Title: Rattus norvegicus Ig-like domain-containing protein (ENSRNOG00000066971)

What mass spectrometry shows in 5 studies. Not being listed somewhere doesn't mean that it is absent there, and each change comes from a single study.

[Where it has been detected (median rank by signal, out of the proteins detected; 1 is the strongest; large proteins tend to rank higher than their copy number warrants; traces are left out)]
intestinal fluid  #260 of 480 (1 study)
lung  #1600 of 7600 (2 studies, 960 to 2200)
skeletal muscle  #1500 of 3400 (1 study)
testis  #2400 of 5600 (1 study)
heart  #2400 of 5500 (2 studies, 1800 to 3100)
kidney  #3000 of 5100 (1 study)

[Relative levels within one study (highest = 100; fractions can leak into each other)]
lung 100, skeletal muscle 55, testis 30, kidney 20

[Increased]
lung tissue of rats; 3 h after oleic acid vs before treatment: 4.2x (n=3)
lung tissue of rats; 6 h after oleic acid vs before treatment: 4.4x (n=3)
lung tissue of rats; 24 h after oleic acid vs before treatment: 4.9x (n=3)

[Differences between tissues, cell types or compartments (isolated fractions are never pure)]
Rattus norvegicus; lung vs kidney: 4.3x higher (n=4)
Rattus norvegicus; leg muscle vs kidney: 2.9x higher (n=4)
Rattus norvegicus; testis vs kidney: 1.5x higher (n=4)